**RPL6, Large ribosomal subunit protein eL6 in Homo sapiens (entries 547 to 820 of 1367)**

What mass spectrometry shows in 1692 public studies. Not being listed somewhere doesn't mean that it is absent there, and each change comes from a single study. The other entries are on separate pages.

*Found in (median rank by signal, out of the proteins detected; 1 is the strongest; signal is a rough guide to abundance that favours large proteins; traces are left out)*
* nasal epithelium ALI culture — #270 of 4300 (1 study)
* K029A cells — #340 of 6600 (1 study)
* thymus — #230 of 3100 (1 study)
* triple-negative breast cancer cells — #200 of 2300 (1 study)
* testicular peritubular cells — #210 of 2600 (2 studies, 200 to 230)
* NCH82 cells — #220 of 2600 (1 study)
* teratoma — #250 of 3400 (1 study)
* breast cell lines — #200 of 2300 (1 study)
* Caki-1 cells — #200 of 2200 (3 studies, 78 to 220)
* pancreatic stroma — #190 of 2000 (1 study)
* LNCaP-abl cells — #180 of 1900 (1 study)
* MKN cells — #200 of 2200 (1 study)
* C3A cells — #250 of 3400 (1 study)
* AsPC-1 cells — #270 of 4000 (3 studies, 160 to 450)
* kidney organoids — #270 of 3800 (2 studies, 260 to 280)
* low-grade serous ovarian cancer cells — #250 of 3400 (1 study)
* endometrium — #280 of 4000 (1 study)
* Huh7 cells (Homo sapiens with Poliovirus) — #190 of 1800 (1 study)
* AMO-1 cells — #280 of 3900 (2 studies, 220 to 340)
* SK-OV-3 cells — #260 of 3400 (6 studies, 130 to 700)
* cardiac organoids — #320 of 5200 (2 studies, 280 to 370)
* placental villi — #250 of 3200 (1 study)
* AC16 cells (Homo sapiens with Severe acute respiratory syndrome coronavirus 2) — #300 of 4400 (1 study)
* NCI-H292 cells — #200 of 2000 (1 study)
* Huh7 cells (Homo sapiens with SARS coronavirus) — #360 of 6500 (1 study)
* pancreatic tumor — #320 of 5100 (4 studies, 290 to 480)
* MDA-MB-231-LM2 cells — #340 of 5600 (1 study)
* AML blasts — #350 of 5800 (2 studies, 140 to 560)
* endometrial organoids — #150 of 1100 (1 study)
* pancreatic ductal adenocarcinoma cells — #170 of 1400 (1 study)
* acute myeloid leukemia cells — #300 of 4300 (1 study)
* myoblasts (Homo sapiens with Zika virus) — #270 of 3300 (1 study)
* cerebral organoids — #340 of 5400 (9 studies, middle half 180 to 400)
* urothelial tumoroids — #290 of 3800 (1 study)
* proximal colon — #180 of 1600 (1 study)
* distal colon — #180 of 1600 (1 study)
* MRC-5 cells — #280 of 3500 (3 studies, 180 to 300)
* 786-O cells — #190 of 1600 (3 studies, 85 to 560)
* iPSC-derived microglia — #320 of 4800 (4 studies, 230 to 720)
* adrenal gland — #370 of 6300 (3 studies, 260 to 590)
* UM-UC-3 cells — #300 of 4100 (2 studies, 65 to 540)
* placental villi (Homo sapiens with Zika virus) — #270 of 3200 (1 study)
* intracellular in epithelial cells (Pseudomonas aeruginosa with Homo sapiens) — #300 of 4200 (1 study)
* pancreatic tumor epithelium — #260 of 3200 (1 study)
* skin dermal-epidermal junction — #140 of 920 (1 study)
* pancreatic stellate cells — #240 of 2600 (2 studies, 61 to 420)
* GP2d cells — #370 of 6200 (1 study)
* liver spheroids — #290 of 3700 (2 studies, 200 to 380)
* lymphoblastoid cells — #290 of 3600 (2 studies, 240 to 340)
* OCI-Ly1 cells — #430 of 7900 (1 study)
* umbilical cord blood — #220 of 2200 (1 study)
* endothelial cells — #250 of 2700 (2 studies, 190 to 300)
* neural stem cell spheroids — #250 of 2600 (1 study)
* thoracic aorta — #400 of 6800 (1 study)
* breast lobules — #140 of 900 (1 study)
* lung — #260 of 2900 (10 studies, middle half 190 to 450)
* differentiated SH-SY5Y cells — #180 of 1300 (1 study)
* BPH1 cells — #200 of 1600 (1 study)
* OSU-CLL cells — #140 of 840 (1 study)
* bladder cancer cell lines — #350 of 4900 (1 study)
* pheochromocytoma cells — #300 of 3600 (1 study)
* HepaRG cells — #240 of 2200 (3 studies, 150 to 340)
* skin-derived mast cells — #320 of 4100 (1 study)
* duodenum — #180 of 1300 (2 studies, 110 to 260)
* MDA-MB-436 cells — #200 of 1600 (1 study)
* kidney cortex — #280 of 3100 (3 studies, 26 to 790)
* NCI-H1568 cells — #430 of 7200 (1 study)
* soleus muscle — #350 of 4700 (2 studies, 130 to 570)
* Huh-7 Lunet cells — #260 of 2700 (1 study)
* medial ganglionic eminence — #140 of 760 (1 study)
* C-33 A cells — #190 of 1400 (1 study)
* Hs 578T cells — #390 of 5600 (2 studies, 240 to 540)
* lung airway cells — #200 of 1500 (1 study)
* BT-474 cells — #400 of 5800 (4 studies, 75 to 800)
* A549-hACE2 cells — #430 of 6700 (1 study)
* DKFZ-BT66 cells — #400 of 5700 (1 study)
* MSTO-211H spheroids — #100 of 360 (1 study)
* RPMI-8226 cells — #370 of 4900 (3 studies, 56 to 490)
* iPSC-derived cardioids — #360 of 4600 (1 study)
* SK-BR-3 cells — #400 of 5600 (3 studies, 290 to 440)
* A549-hACE2 cells (Homo sapiens with Severe acute respiratory syndrome coronavirus 2) — #440 of 6700 (1 study)
* cartilage chondrocytes — #300 of 3100 (1 study)
* uterine fluid — #260 of 2400 (1 study)
* monocyte-derived dendritic cells — #250 of 2100 (1 study)
* TEX cells — #450 of 6800 (1 study)
* colon mucosa — #330 of 3700 (4 studies, 180 to 720)
* fibroblastic foci — #250 of 2000 (2 studies, 220 to 270)
* CD4+ CAR-T cells — #390 of 5100 (1 study)
* HFFF-TERT fibroblasts (Homo sapiens with Vaccinia virus) — #460 of 6900 (2 studies, 370 to 550)
* NALM-6 cells — #500 of 8100 (1 study)
* cervical squamous cell carcinoma cells — #440 of 6300 (1 study)
* 3D bone model — #320 of 3300 (1 study)
* peripheral blood AML blasts — #410 of 5500 (1 study)
* pancreatic cancer cell lines — #330 of 3500 (1 study)
* glioblastoma — #330 of 3400 (8 studies, middle half 300 to 420)
* air-liquid interface bronchial epithelial cultures (Homo sapiens with Rhinovirus C) — #250 of 1900 (1 study)
* chorionic villi — #190 of 1100 (2 studies, 180 to 200)
* intestinal epithelial cell monolayers — #420 of 5500 (1 study)
* gastric tumor tissue — #220 of 1500 (1 study)
* liver — #390 of 4700 (21 studies, middle half 310 to 450)
* monocyte-derived macrophages — #350 of 3900 (10 studies, middle half 310 to 390)
* tonsil — #340 of 3600 (2 studies, 240 to 450)
* craniopharyngioma — #340 of 3600 (1 study)
* mature scar — #220 of 1400 (1 study)
* peripheral blood leukemia cells — #440 of 5600 (3 studies, 420 to 620)
* oral squamous cell carcinoma tissue — #240 of 1700 (1 study)
* pancreatic β-like cell spheroids — #280 of 2400 (1 study)
* osteosarcoma cells — #490 of 7100 (1 study)
* iPSC-derived neuronal cells — #510 of 7600 (1 study)
* HFFF-TERT fibroblasts — #490 of 6900 (2 studies, 350 to 620)
* 1411H cells — #270 of 2100 (1 study)
* monocytes — #320 of 2900 (4 studies, 270 to 460)
* lateral ganglionic eminence — #170 of 770 (1 study)
* striatum — #180 of 840 (1 study)
* NT2 cells — #470 of 6100 (2 studies, 100 to 840)
* carotid atherosclerotic plaque — #330 of 3000 (2 studies, 280 to 390)
* giant cell tumor of bone cells — #510 of 7000 (1 study)
* B cells — #330 of 2900 (3 studies, 240 to 990)
* Purkinje cells — #360 of 3400 (1 study)
* epithelium overlying fibroblastic foci — #310 of 2500 (1 study)
* esophagus — #320 of 2800 (6 studies, 90 to 710)
* glioblastoma tumor — #350 of 3100 (1 study)
* transplanted colon organoids — #420 of 4700 (1 study)
* lung alveoli — #260 of 1700 (1 study)
* HK-2 cells — #420 of 4600 (2 studies, 130 to 720)
* hepatocytes — #380 of 3500 (7 studies, 240 to 450)
* skeletal muscle myotubes — #370 of 3400 (2 studies, 220 to 520)
* gingival epithelial cells — #220 of 1100 (1 study)
* osteoblasts — #540 of 7100 (1 study)
* ovary — #380 of 3600 (2 studies, 270 to 500)
* myocardium — #350 of 2800 (1 study)
* hippocampal graft (Homo sapiens with Mus musculus) — #570 of 7600 (1 study)
* LN-229 cells — #290 of 2000 (2 studies, 86 to 490)
* gastric tumor stroma — #260 of 1500 (1 study)
* iPSC-derived midbrain dopaminergic neurons — #540 of 6800 (2 studies, 180 to 910)
* skin — #300 of 2000 (15 studies, middle half 200 to 480)
* jejunal enterocytes — #520 of 6200 (1 study)
* naive pluripotent stem cells — #440 of 4300 (1 study)
* brown adipocytes — #370 of 3100 (1 study)
* adipocytes — #410 of 3700 (2 studies, 320 to 510)
* HFFF-TERT fibroblasts (Homo sapiens with Human betaherpesvirus 5) — #570 of 7000 (2 studies, 240 to 890)
* HCC38 cells — #210 of 960 (1 study)
* adrenal medulla — #340 of 2400 (1 study)
* menstrual blood-derived mesenchymal stem cells — #250 of 1300 (1 study)
* gingival crevicular fluid (Homo sapiens with microbial community) — #340 of 2500 (1 study)
* HCA2 fibroblasts — #310 of 2000 (1 study)
* RC-K8 cells — #620 of 7800 (1 study)
* terminal ileum — #270 of 1500 (1 study)
* neuroblastoma cells — #280 of 1600 (3 studies, 120 to 360)
* MOLT-4 cells — #530 of 5600 (2 studies, 180 to 880)
* Patu-T cells — #370 of 2800 (1 study)
* HPAF-II cells — #370 of 2700 (3 studies, 120 to 560)
* glomeruli — #250 of 1200 (4 studies, 150 to 520)
* dorsal subventricular zone — #200 of 770 (1 study)
* hepatic progenitor cells — #420 of 3400 (1 study)
* heart left ventricle — #540 of 5500 (3 studies, 360 to 690)
* small airway — #370 of 2600 (1 study)
* internal thoracic artery endothelial cells — #400 of 3000 (1 study)
* monocyte-derived mature dendritic cells — #460 of 3900 (1 study)
* upper respiratory tract swabs (Homo sapiens with Severe acute respiratory syndrome coronavirus 2) — #260 of 1200 (1 study)
* paraganglioma — #430 of 3500 (1 study)
* sonicate fluid — #390 of 2700 (1 study)
* ileum — #440 of 3500 (1 study)
* urothelial cells (Homo sapiens with BK polyomavirus) — #640 of 7500 (1 study)
* pleura — #560 of 5500 (1 study)
* right atrium — #540 of 5200 (2 studies, 530 to 550)
* intestine — #360 of 2400 (2 studies, 62 to 670)
* cerebellar white matter — #220 of 890 (1 study)
* left atrium — #550 of 5300 (1 study)
* arterial media — #200 of 670 (1 study)
* iris — #400 of 2800 (1 study)
* 92-1 cells — #410 of 2900 (1 study)
* tubulointerstitium — #270 of 1300 (1 study)
* RERF-LC-KJ cells — #440 of 3300 (1 study)
* intervertebral disc — #290 of 1400 (1 study)
* subcutaneous adipose tissue — #480 of 3900 (3 studies, 420 to 510)
* jejunal mucosa — #620 of 6400 (1 study)
* LM2 cells — #660 of 7400 (1 study)
* small intestine epithelium — #230 of 890 (1 study)
* cerebellar cortex — #220 of 790 (1 study)
* BeWo b30 cells — #500 of 4000 (1 study)
* bone marrow stromal stem cells — #480 of 3700 (1 study)
* renal proximal tubular epithelial cells (Homo sapiens with BK polyomavirus) — #680 of 7500 (1 study)
* germinal vesicle oocytes — #610 of 6000 (1 study)
* lentoid bodies — #740 of 8700 (1 study)
* decidua — #340 of 1900 (1 study)
* subplate — #230 of 830 (1 study)
* coronary artery — #240 of 880 (1 study)
* monocyte-derived mature dendritic cells (Homo sapiens with Human alphaherpesvirus 2) — #500 of 3900 (1 study)
* trigeminal ganglion — #380 of 2300 (1 study)
* glomerulus — #340 of 1800 (5 studies, 140 to 460)
* breast — #380 of 2300 (6 studies, 120 to 680)
* THP-1 macrophages (Homo sapiens with Vaccinia virus) — #680 of 7200 (1 study)
* brainstem — #510 of 4000 (1 study)
* mesangial cells — #660 of 6800 (1 study)
* urothelial cells — #700 of 7500 (1 study)
* chronic lymphocytic leukemia cells — #510 of 4000 (2 studies, 92 to 940)
* synovial membrane — #680 of 7000 (1 study)
* MO3.13 cells — #350 of 1800 (4 studies, 130 to 530)
* renal proximal tubular epithelial cells — #710 of 7500 (1 study)
* heart — #430 of 2800 (5 studies, 120 to 630)
* monocyte-derived mature dendritic cells (Homo sapiens with Human alphaherpesvirus 1) — #520 of 3900 (1 study)
* NUGC cells — #390 of 2200 (1 study)
* hepatocyte spheroids — #470 of 3200 (3 studies, 430 to 510)
* testis — #520 of 3900 (2 studies, 250 to 790)
* iPSC-derived retinal pigment epithelium — #720 of 7600 (1 study)
* mature monocyte-derived dendritic cells (Homo sapiens with human herpesvirus 2) — #520 of 3800 (1 study)
* olfactory bulb — #480 of 3300 (1 study)
* aortic valve — #520 of 3800 (1 study)
* HFFF-TERT fibroblasts (Homo sapiens with human cytomegalovirus) — #640 of 5800 (1 study)
* SW1990 cells — #710 of 7000 (1 study)
* foreskin fibroblasts — #470 of 3000 (3 studies, 210 to 1100)
* WaGa cells (Homo sapiens with Merkel cell polyomavirus) — #560 of 4200 (1 study)
* myospheres — #430 of 2500 (1 study)
* monocytes (Homo sapiens with Zika virus) — #460 of 2800 (1 study)
* pancreatic ductal adenocarcinoma xenograft (Homo sapiens with Mus musculus) — #460 of 2800 (1 study)
* colon submucosa/wall — #480 of 3000 (1 study)
* brain — #590 of 4500 (4 studies, 500 to 1100)
* trophectoderm stem cells — #490 of 3000 (1 study)
* thyroid — #390 of 1900 (3 studies, 260 to 500)
* SiHa cells — #340 of 1400 (1 study)
* iPSC-derived neural stem cells — #350 of 1500 (1 study)
* WPMY-1 cells — #500 of 3100 (1 study)
* IMR-32 cells — #510 of 3200 (1 study)
* fibroblasts (Homo sapiens with Murine respirovirus) — #780 of 7300 (1 study)
* synovial fibroblasts — #580 of 4100 (2 studies, 140 to 1000)
* HCCLM3 cells — #700 of 5800 (1 study)
* skin mast cells — #500 of 2900 (1 study)
* substantia nigra — #640 of 4800 (3 studies, 540 to 720)
* telencephalic organoids — #710 of 5900 (1 study)
* gingiva — #360 of 1400 (1 study)
* left ventricle — #670 of 5000 (5 studies, 540 to 980)
* interventricular septum — #710 of 5400 (1 study)
* SGBS preadipocytes — #490 of 2600 (1 study)
* tumor-associated macrophages — #660 of 4700 (2 studies, 290 to 1000)
* articular cartilage — #240 of 630 (3 studies, 160 to 330)
* meninges — #520 of 2800 (2 studies, 220 to 820)
* vestibular schwannoma — #230 of 530 (1 study)
* iPSC-derived neural stem cells (Homo sapiens with Zika virus) — #390 of 1500 (1 study)
* 2-cell embryo — #790 of 6100 (1 study)
* cultured breast cell line — #840 of 6900 (1 study)
* urinary bladder — #570 of 3100 (2 studies, 380 to 760)
* high-grade glioma — #600 of 3500 (2 studies, 180 to 1000)
* sensorimotor cortex — #580 of 3200 (1 study)
* RT-112 cells — #520 of 2600 (2 studies, 310 to 730)
* spinal cord — #300 of 820 (1 study)
* kidney — #570 of 3000 (9 studies, middle half 420 to 700)
* middle temporal gyrus — #600 of 3200 (1 study)
* visceral adipose tissue — #500 of 2300 (3 studies, 400 to 920)
* iPSC-derived cortical neurons — #790 of 5500 (2 studies, 150 to 1400)
* mammary gland — #330 of 950 (1 study)
* cerebral cortex — #730 of 4600 (6 studies, 140 to 990)
* prostate — #540 of 2500 (3 studies, 150 to 660)
* pancreatic tumor stroma — #470 of 1900 (1 study)
* adipose tissue mast cells — #590 of 3000 (1 study)
* kidney tubulointerstitium — #900 of 6800 (1 study)
* muscle-tendon tissue — #600 of 3000 (1 study)
* CA1 region of hippocampus — #800 of 5300 (1 study)
* iPSC-derived neural stem cells (Homo sapiens with Dengue virus) — #420 of 1500 (1 study)
* VM-Cub-1 cells — #540 of 2400 (1 study)
* infrarenal aorta — #550 of 2300 (1 study)
* UPMM3 cells — #660 of 3200 (1 study)
* alveoli — #440 of 1400 (1 study)
* iPSC-derived skeletal muscle cells — #400 of 1200 (1 study)
* BT12 cells — #570 of 2400 (1 study)
* 3D intestinal model — #390 of 1100 (1 study)
* circulating osteoprogenitor cells — #640 of 2900 (1 study)
* kidney stone — #240 of 400 (1 study)
* frontal lobe — #650 of 3000 (1 study)
* peripheral nerve — #260 of 450 (1 study)
* cerebellum — #740 of 3700 (4 studies, 470 to 1200)
* embryoid bodies — #1000 of 7200 (1 study)
* ileal surface epithelium — #400 of 1100 (1 study)
* PeTa cells — #740 of 3700 (1 study)